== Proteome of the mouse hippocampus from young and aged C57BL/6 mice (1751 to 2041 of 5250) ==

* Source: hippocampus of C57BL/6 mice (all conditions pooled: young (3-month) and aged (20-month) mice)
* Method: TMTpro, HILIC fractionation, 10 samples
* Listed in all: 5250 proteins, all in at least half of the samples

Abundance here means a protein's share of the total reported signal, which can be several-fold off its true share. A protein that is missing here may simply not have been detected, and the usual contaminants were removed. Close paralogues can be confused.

symbol	protein	share (%)
Atp6v1g2	V-type proton ATPase subunit G 2	0.015
Pde1a	Dual specificity calcium/calmodulin-dependent 3',5'-cyclic nucleotide phosphodiesterase 1A	0.015
Tbca	Tubulin-specific chaperone A	0.015
Anxa3	Annexin A3	0.015
Vps4b	Vacuolar protein sorting-associated protein 4B	0.015
Bcas3	BCAS3 microtubule associated cell migration factor	0.015
Aldh1a1/Aldh1a7	Aldehyde dehydrogenase 1A1	0.015
Echdc1	Ethylmalonyl-CoA decarboxylase	0.015
Necab2	N-terminal EF-hand calcium-binding protein 2	0.015
Zfyve1	Zinc finger FYVE domain-containing protein 1	0.015
Dbt	Lipoamide acyltransferase component of branched-chain alpha-keto acid dehydrogenase complex, mitochondrial	0.015
Pls1	Plastin-1	0.015
Atp1b2	Sodium/potassium-transporting ATPase subunit beta-2	0.015
Rpl27a	Large ribosomal subunit protein uL15	0.015
Cryab	Alpha-crystallin B chain	0.015
Iqgap1	Ras GTPase-activating-like protein IQGAP1	0.015
Sugp2	SURP and G-patch domain-containing protein 2	0.015
Sh3gl1	Endophilin-A2	0.015
Dgkz	Diacylglycerol kinase zeta	0.015
Esd	S-formylglutathione hydrolase	0.015
Napa	Alpha-soluble NSF attachment protein	0.015
Stoml2	Stomatin-like protein 2, mitochondrial	0.015
Srsf4	Serine/arginine-rich splicing factor 4	0.015
Ndrg1	Protein NDRG1	0.015
Tomm34	Mitochondrial import receptor subunit TOM34	0.015
Hsd17b12	Very-long-chain 3-oxoacyl-CoA reductase	0.015
Hnrnpa1	Heterogeneous nuclear ribonucleoprotein A1	0.015
Ago2	Protein argonaute-2	0.015
Nck2	Cytoplasmic protein NCK2	0.015
Cacnb3	Voltage-dependent L-type calcium channel subunit beta-3	0.015
Anxa11	Annexin A11	0.015
Psmd7	26S proteasome non-ATPase regulatory subunit 7	0.015
Pdk3	[Pyruvate dehydrogenase (acetyl-transferring)] kinase isozyme 3, mitochondrial	0.015
Hsdl2	Hydroxysteroid dehydrogenase-like protein 2	0.015
Eps15	Epidermal growth factor receptor substrate 15	0.015
Nisch	Nischarin	0.015
Mpi	Mannose-6-phosphate isomerase	0.015
Prdx4	Peroxiredoxin-4	0.015
Actc1/Acta1/Acta2/…	Actin, alpha cardiac muscle 1	0.015
Abcf2	ATP-binding cassette sub-family F member 2	0.015
Txndc5	Thioredoxin domain-containing protein 5	0.015
Cpne7	Copine-7	0.015
Vps16	Vacuolar protein sorting-associated protein 16 homolog	0.015
Arhgap23	Rho GTPase-activating protein 23	0.015
Snx3	Sorting nexin-3	0.015
Rcc2	Protein RCC2	0.015
Clmn	Calmin	0.015
Ablim1	Actin-binding LIM protein 1	0.015
Plxnb2	Plexin-B2	0.015
Ndufa5	NADH dehydrogenase [ubiquinone] 1 alpha subcomplex subunit 5	0.015
Pck2	Phosphoenolpyruvate carboxykinase [GTP], mitochondrial	0.015
Mtch1	Mitochondrial carrier homolog 1	0.015
Pgm2	Phosphopentomutase	0.015
Ssbp1	Single-stranded DNA-binding protein, mitochondrial	0.015
Sf3a3	Splicing factor 3A subunit 3	0.015
Tceal3	Transcription elongation factor A protein-like 3	0.015
Aamdc	Mth938 domain-containing protein	0.015
Eif2s1	Eukaryotic translation initiation factor 2 subunit 1	0.015
Prodh	Proline dehydrogenase 1, mitochondrial	0.015
Mccc2	Methylcrotonoyl-CoA carboxylase beta chain, mitochondrial	0.015
Qars1	Glutamine--tRNA ligase	0.015
Tmx2	Thioredoxin-related transmembrane protein 2	0.015
Efr3b	Protein EFR3 homolog B	0.015
Cdh11	Cadherin-11	0.015
Eif3i	Eukaryotic translation initiation factor 3 subunit I	0.015
Mylk	Myosin light chain kinase, smooth muscle	0.015
Gbe1	1,4-alpha-glucan-branching enzyme	0.015
Rasgrf1	Ras-specific guanine nucleotide-releasing factor 1	0.015
Rbp1	Retinol-binding protein 1	0.015
Kcnma1	Calcium-activated potassium channel subunit alpha-1	0.014
Ndufaf2	NADH dehydrogenase [ubiquinone] 1 alpha subcomplex assembly factor 2	0.014
Traf3	TNF receptor-associated factor 3	0.014
Plxnc1	Plexin-C1	0.014
Prpsap2	Phosphoribosyl pyrophosphate synthase-associated protein 2	0.014
Atg3	Ubiquitin-like-conjugating enzyme ATG3	0.014
Oxsr1	Serine/threonine-protein kinase OSR1	0.014
Evi5l	Ecotropic viral integration site 5 like	0.014
Scn1b	Sodium channel regulatory subunit beta-1	0.014
Rap1a	Ras-related protein Rap-1A	0.014
Ube2k	Ubiquitin-conjugating enzyme E2 K	0.014
Bub3	Mitotic checkpoint protein BUB3	0.014
Tsc2	Tuberin	0.014
Cbx5	Chromobox protein homolog 5	0.014
Stk24	Serine/threonine-protein kinase 24	0.014
Pgam5	Serine/threonine-protein phosphatase PGAM5, mitochondrial	0.014
Dgkh	Diacylglycerol kinase eta	0.014
Vps33b	Vacuolar protein sorting-associated protein 33B	0.014
Rasgrf2	Ras-specific guanine nucleotide-releasing factor 2	0.014
Csnk1d	Casein kinase I isoform delta	0.014
Coro2a	Coronin-2A	0.014
Rps14	Small ribosomal subunit protein uS11	0.014
Nudt9	ADP-ribose pyrophosphatase, mitochondrial	0.014
Psap	Prosaposin	0.014
Copg1	Coatomer subunit gamma-1	0.014
Llgl1	Lethal(2) giant larvae protein homolog 1	0.014
Pgbd5	PiggyBac transposable element-derived protein 5	0.014
Mesd	LRP chaperone MESD	0.014
Ak4	Adenylate kinase 4, mitochondrial	0.014
Pea15	Astrocytic phosphoprotein PEA-15	0.014
Snw1	SNW domain-containing protein 1	0.014
Stim2	Stromal interaction molecule 2	0.014
Rpl29	Large ribosomal subunit protein eL29	0.014
Supt16h	FACT complex subunit SPT16	0.014
Dhx30	ATP-dependent RNA helicase DHX30	0.014
Efl1	Elongation factor-like GTPase 1	0.014
Grm2	Metabotropic glutamate receptor 2	0.014
Rab33b	Ras-related protein Rab-33B	0.014
Pfdn2	Prefoldin subunit 2	0.014
Gclm	Glutamate--cysteine ligase regulatory subunit	0.014
Sh3gl3	Endophilin-A3	0.014
Sorl1	Sortilin-related receptor	0.014
Prkag2	5'-AMP-activated protein kinase subunit gamma-2	0.014
Ap3m2	AP-3 complex subunit mu-2	0.014
Mpdz	Multiple PDZ domain protein	0.014
Ttbk1	Tau-tubulin kinase 1	0.014
Naa10	N-alpha-acetyltransferase 10	0.014
Scn2b	Sodium channel regulatory subunit beta-2	0.014
Lnpk	Endoplasmic reticulum junction formation protein lunapark	0.014
Ralgapb	Ral GTPase-activating protein subunit beta	0.014
Atp6ap2	Renin receptor	0.014
Anln	Anillin	0.014
Carm1	Histone-arginine methyltransferase CARM1	0.014
Rplp0	Large ribosomal subunit protein uL10	0.014
Dtd1	D-aminoacyl-tRNA deacylase 1	0.014
Prkacb	cAMP-dependent protein kinase catalytic subunit beta	0.014
Arglu1	Arginine and glutamate-rich protein 1	0.014
Slc9a1	Sodium/hydrogen exchanger 1	0.014
Dcps	m7GpppX diphosphatase	0.014
Pds5b	Sister chromatid cohesion protein PDS5 homolog B	0.014
Phka1	Phosphorylase b kinase regulatory subunit alpha, skeletal muscle isoform	0.014
Eif3g	Eukaryotic translation initiation factor 3 subunit G	0.014
Atp6v1f	V-type proton ATPase subunit F	0.014
Pmm1	Phosphomannomutase 1	0.014
Scrn3	Secernin-3	0.014
Nlgn3	Neuroligin-3	0.014
Fdxr	NADPH:adrenodoxin oxidoreductase, mitochondrial	0.014
Fbxl16	F-box/LRR-repeat protein 16	0.014
Lnpep	Leucyl-cystinyl aminopeptidase	0.014
Mpp3	MAGUK p55 subfamily member 3	0.014
Itgb8	Integrin beta-8	0.014
Exoc3	Exocyst complex component 3	0.014
Rbm39	RNA-binding protein 39	0.014
Srsf2	Serine/arginine-rich splicing factor 2	0.014
Pmpca	Mitochondrial-processing peptidase subunit alpha	0.014
Rab11fip2	Rab11 family-interacting protein 2	0.014
Kctd12	BTB/POZ domain-containing protein KCTD12	0.014
Dstn	Destrin	0.014
Birc6	Dual E2 ubiquitin-conjugating enzyme/E3 ubiquitin-protein ligase BIRC6	0.014
Capza1	F-actin-capping protein subunit alpha-1	0.014
Macroh2a2	Core histone macro-H2A.2	0.014
Ociad1	OCIA domain-containing protein 1	0.014
Flnc	Filamin-C	0.014
Epm2aip1	EPM2A-interacting protein 1	0.014
Ddx23	Probable ATP-dependent RNA helicase DDX23	0.014
Rps19	Small ribosomal subunit protein eS19	0.014
Niban2	Protein Niban 2	0.014
Acsl4	Long-chain-fatty-acid--CoA ligase 4	0.014
Drg2	Developmentally-regulated GTP-binding protein 2	0.014
Wnk1	Serine/threonine-protein kinase WNK1	0.014
Anxa2	Annexin A2	0.014
Ppp2r5a	Serine/threonine-protein phosphatase 2A 56 kDa regulatory subunit alpha isoform	0.014
Tmsb15b1	Thymosin beta	0.014
Padi2	Protein-arginine deiminase type-2	0.014
Ptpra	Receptor-type tyrosine-protein phosphatase alpha	0.014
Rida	2-iminobutanoate/2-iminopropanoate deaminase	0.014
Bzw2	eIF5-mimic protein 1	0.014
Dmd	Dystrophin	0.014
Nae1	NEDD8-activating enzyme E1 regulatory subunit	0.014
Dip2a	Disco-interacting protein 2 homolog A	0.014
Dctn4	Dynactin subunit 4	0.014
Apool	MICOS complex subunit Mic27	0.014
Fam131b	Protein FAM131B	0.014
Diras2	GTP-binding protein Di-Ras2	0.014
Magi1	Membrane-associated guanylate kinase, WW and PDZ domain-containing protein 1	0.014
Fkbp8	Peptidyl-prolyl cis-trans isomerase FKBP8	0.014
Lingo1	Leucine-rich repeat and immunoglobulin-like domain-containing nogo receptor-interacting protein 1	0.014
Hmgcs1	Hydroxymethylglutaryl-CoA synthase, cytoplasmic	0.013
Dynll1	Dynein light chain 1, cytoplasmic	0.013
Cdc42ep4	Cdc42 effector protein 4	0.013
Gcc2	GRIP and coiled-coil domain-containing protein 2	0.013
Hmga1	High mobility group protein HMG-I/HMG-Y	0.013
Tbc1d10b	TBC1 domain family member 10B	0.013
Nckipsd	NCK-interacting protein with SH3 domain	0.013
Acot11	Acyl-coenzyme A thioesterase 11	0.013
Srsf5	Serine/arginine-rich splicing factor 5	0.013
Wdr13	WD repeat-containing protein 13	0.013
Cadm1	Cell adhesion molecule 1	0.013
U2af2	Splicing factor U2AF 65 kDa subunit	0.013
Tbc1d24	TBC1 domain family member 24	0.013
Mtmr2	Phosphatidylinositol-3,5-bisphosphate 3-phosphatase MTMR2	0.013
Ythdf3	YTH domain-containing family protein 3	0.013
Ndufs7	NADH dehydrogenase [ubiquinone] iron-sulfur protein 7, mitochondrial	0.013
Decr1	2,4-dienoyl-CoA reductase [(3E)-enoyl-CoA-producing], mitochondrial	0.013
Mia3	Transport and Golgi organization protein 1 homolog	0.013
Abcf3	ATP-binding cassette sub-family F member 3	0.013
Tars3	Threonine--tRNA ligase 2, cytoplasmic	0.013
Ccdc93	Coiled-coil domain-containing protein 93	0.013
Edc4	Enhancer of mRNA-decapping protein 4	0.013
Sacs	Sacsin	0.013
Papss1	Bifunctional 3'-phosphoadenosine 5'-phosphosulfate synthase 1	0.013
Pcbp1	Poly(rC)-binding protein 1	0.013
Htra2	Serine protease HTRA2, mitochondrial	0.013
Hectd1	E3 ubiquitin-protein ligase HECTD1	0.013
Wipi2	WD repeat domain phosphoinositide-interacting protein 2	0.013
Gfpt1	Glutamine--fructose-6-phosphate aminotransferase [isomerizing] 1	0.013
Ptpn1	Tyrosine-protein phosphatase non-receptor type 1	0.013
Ube2l3	Ubiquitin-conjugating enzyme E2 L3	0.013
Agfg2	Arf-GAP domain and FG repeat-containing protein 2	0.013
Uba5	Ubiquitin-like modifier-activating enzyme 5	0.013
Ahi1	Jouberin	0.013
Washc2	WASH complex subunit 2	0.013
Dnajb6	DnaJ homolog subfamily B member 6	0.013
Flii	Protein flightless-1 homolog	0.013
Rpl18	Large ribosomal subunit protein eL18	0.013
Syt17	Synaptotagmin-17	0.013
Exog	Nuclease EXOG, mitochondrial	0.013
Zyx	Zyxin	0.013
Pkp2	Plakophilin-2	0.013
Sec63	Translocation protein SEC63 homolog	0.013
Jph1	Junctophilin-1	0.013
Fhl1	Four and a half LIM domains protein 1	0.013
Sdcbp	Syntenin-1	0.013
Acp6	Lysophosphatidic acid phosphatase type 6	0.013
Fbxo41	F-box only protein 41	0.013
Mlc1	Membrane protein MLC1	0.013
Acsf3	Malonate--CoA ligase ACSF3, mitochondrial	0.013
Acss1	Acetyl-coenzyme A synthetase 2-like, mitochondrial	0.013
Rragc	Ras-related GTP-binding protein C	0.013
Bag6	Large proline-rich protein BAG6	0.013
Sfxn5	Sideroflexin-5	0.013
Cavin1	Caveolae-associated protein 1	0.013
Aspa	Aspartoacylase	0.013
Gpx4	Phospholipid hydroperoxide glutathione peroxidase GPX4	0.013
Asns	Asparagine synthetase [glutamine-hydrolyzing]	0.013
Cntfr	Ciliary neurotrophic factor receptor subunit alpha	0.013
Usp4	Ubiquitin carboxyl-terminal hydrolase 4	0.013
Pik3c3	Phosphatidylinositol 3-kinase catalytic subunit type 3	0.013
Bzw1	eIF5-mimic protein 2	0.013
Pycr2	Pyrroline-5-carboxylate reductase 2	0.013
Sri	Sorcin	0.013
Sbds	Ribosome maturation protein SBDS	0.013
Sart3	Spliceosome associated factor 3, U4/U6 recycling protein	0.013
Chid1	Chitinase domain-containing protein 1	0.013
Vgf	Neurosecretory protein VGF	0.013
Rnmt	mRNA cap guanine-N(7) methyltransferase	0.013
Ppfia4	Liprin-alpha 4	0.013
Luc7l3	Luc7-like protein 3	0.013
Slc17a6	Vesicular glutamate transporter 2	0.013
Adgrl3	Adhesion G protein-coupled receptor L3	0.013
Arhgef9	Rho guanine nucleotide exchange factor 9	0.013
Kcnj3	G protein-activated inward rectifier potassium channel 1	0.013
Sparcl1	SPARC-like protein 1	0.013
Psmd13	26S proteasome non-ATPase regulatory subunit 13	0.013
Scg2	Secretogranin-2	0.013
Nln	Neurolysin, mitochondrial	0.013
Ccdc136	Coiled-coil domain-containing protein 136	0.013
Zmpste24	CAAX prenyl protease 1 homolog	0.013
Tsc22d1	TSC22 domain family protein 1	0.013
Nwd2	NACHT and WD repeat domain-containing protein 2	0.013
Pcmt1	Protein-L-isoaspartate(D-aspartate) O-methyltransferase	0.013
Dnajc7	DnaJ homolog subfamily C member 7	0.013
Hap1	Huntingtin-associated protein 1	0.013
Sec24b	SEC24 homolog B, COPII coat complex component	0.013
Otub1	Ubiquitin thioesterase OTUB1	0.013
Gdap1l1	Ganglioside-induced differentiation-associated protein 1-like 1	0.013
Glg1	Golgi apparatus protein 1	0.013
Brinp1	BMP/retinoic acid-inducible neural-specific protein 1	0.013
Map1s	Microtubule-associated protein 1S	0.013
Gtpbp1	GTP-binding protein 1	0.013
Tmx3	Protein disulfide-isomerase TMX3	0.013
Gys1	Glycogen [starch] synthase, muscle	0.013
Cops6	COP9 signalosome complex subunit 6	0.013
Ica1	Islet cell autoantigen 1	0.013
Cryz	Quinone oxidoreductase	0.013
Iscu	Iron-sulfur cluster assembly enzyme ISCU	0.013
Cyb5r1	NADH-cytochrome b5 reductase 1	0.013
Rps13	Small ribosomal subunit protein uS15	0.013
Ppp6r2	Serine/threonine-protein phosphatase 6 regulatory subunit 2	0.013
Ndufb10	NADH dehydrogenase [ubiquinone] 1 beta subcomplex subunit 10	0.013
Rpl37	Large ribosomal subunit protein eL37	0.013
Mras	Ras-related protein M-Ras	0.013
Thyn1	Thymocyte nuclear protein 1	0.013
Fsd1l	FSD1-like protein	0.013
Copg2	Coatomer subunit gamma-2	0.013
Gga1	ADP-ribosylation factor-binding protein GGA1	0.013
Epdr1	Mammalian ependymin-related protein 1	0.013
Tomm40	Mitochondrial import receptor subunit TOM40 homolog	0.012
Efr3a	Protein EFR3 homolog A	0.012
Csrp1	Cysteine and glycine-rich protein 1	0.012
Cracd	Capping protein-inhibiting regulator of actin dynamics	0.012
Ddi2	Protein DDI1 homolog 2	0.012